**Secreted proteins of Thermothelomyces (Myceliophthora) thermophila grown on glucose agar**

Thermothelomyces thermophila, also known as Myceliophthora thermophila, is a thermophilic ascomycete mould that degrades plant cell walls. It was grown at 45 °C on agar plates with glucose as the sole carbon source. Proteins secreted by the fungus were collected from the cell-free agar below a permeable membrane placed beneath the colony. Glucose is a simple sugar that is known to repress production of many plant-cell-wall-degrading enzymes in filamentous fungi.

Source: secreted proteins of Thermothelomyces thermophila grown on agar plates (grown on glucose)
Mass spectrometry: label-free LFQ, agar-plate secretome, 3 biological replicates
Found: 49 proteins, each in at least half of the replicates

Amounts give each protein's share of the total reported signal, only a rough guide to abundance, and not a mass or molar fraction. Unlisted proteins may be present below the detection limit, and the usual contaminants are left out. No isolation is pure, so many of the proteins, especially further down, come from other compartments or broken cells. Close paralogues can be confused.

MYCTH_2314963 Small secreted protein [30%]
MYCTH_59005 Intradiol ring-cleavage dioxygenase-like protein [18%]
MYCTH_2298136 Elongation factor 1-alpha [6.3%]
MYCTH_2303011 Serine protease [5.9%]
MYCTH_2294895 Glyoxal oxidase like protein [4.3%]
MYCTH_2315602 60S ribosomal protein L8 [2.1%]
MYCTH_2301051 Nucleoside diphosphate kinase [2.1%]
MYCTH_2311855 Glyceraldehyde-3-phosphate dehydrogenase [1.8%]
MYCTH_81817 Protease [1.6%]
MYCTH_2305640 HypA-like protein [1.2%]
MYCTH_2308875 NmrA-like domain-containing protein [1.1%]
MYCTH_2313632 Extracellular matrix protein [0.96%]
MYCTH_2297816 Superoxide dismutase [0.95%]
MYCTH_2296499 Actin binding protein [0.87%]
MYCTH_2303256 Peptidase A4 family protein [0.86%]
MYCTH_2312808 ATP citrate synthase [0.85%]
MYCTH_2297820 Transaldolase [0.84%]
MYCTH_2314852 Actin-like protein [0.82%]
MYCTH_110821 GPI-anchored cell wall organization protein Ecm33 [0.75%]
MYCTH_2316731 ATP citrate synthase [0.74%]
MYCTH_2296005 Protein disulfide-isomerase [0.69%]
MYCTH_2315249 40S ribosomal protein S3 [0.67%]
MYCTH_71850 Rhodopsin-like protein [0.64%]
MYCTH_2301054 Concanavalin A-like lectin/glucanase [0.64%]
MYCTH_2303499 MIF4G domain-containing protein [0.63%]
MYCTH_2309800 Uncharacterized protein [0.56%]
MYCTH_2296247 6-phosphogluconate dehydrogenase, decarboxylating [0.5%]
MYCTH_2301963 Peptidylprolyl isomerase [0.48%]
MYCTH_2313790 60S acidic ribosomal protein P2 [0.47%]
MYCTH_2312579 Plasma membrane ATPase [0.46%]
MYCTH_2302271 Large ribosomal subunit protein uL4 C-terminal domain-containing protein [0.44%]
MYCTH_2305575 Malate dehydrogenase [0.41%]
MYCTH_2299262 Heat shock protein Hsp88 [0.4%]
MYCTH_2304848 NTF2 domain-containing protein [0.39%]
MYCTH_2305637 VAO-type flavoprotein oxidase VAO615 [0.38%]
MYCTH_2315513 Glucose-regulated protein [0.37%]
MYCTH_2308737 Aspartic protease [0.36%]
MYCTH_2311970 Protein transport protein SEC31 [0.35%]
MYCTH_2314976 Yeast cell wall synthesis Kre9/Knh1-like N-terminal domain-containing protein [0.34%]
MYCTH_106819 1,3-beta-glucanosyltransferase [0.34%]
MYCTH_2303359 Carbohydrate-binding module family 52 protein [0.33%]
MYCTH_74236 RNA polymerase II degradation factor 1 [0.32%]
MYCTH_2073127 Protein transport protein Sec61 subunit beta [0.31%]
MYCTH_2095451 Thioredoxin domain-containing protein [0.28%]
MYCTH_2297052 Small ribosomal subunit protein uS15 N-terminal domain-containing protein [0.28%]
MYCTH_2295287 Probable aspartic-type endopeptidase OPSB [0.26%]
MYCTH_2314126 RRM domain-containing protein [0.23%]
MYCTH_2313342 Uncharacterized protein [0.2%]
MYCTH_2294707 Glutaredoxin domain-containing protein [0.12%]

Several of the most abundant proteins are intracellular housekeeping proteins, such as elongation factor 1-alpha, glyceraldehyde-3-phosphate dehydrogenase and ribosomal proteins, so some material from lysed hyphae reaches the collected fraction. Proteases and a small secreted protein rank high, and few polysaccharide-degrading enzymes appear on this carbon source.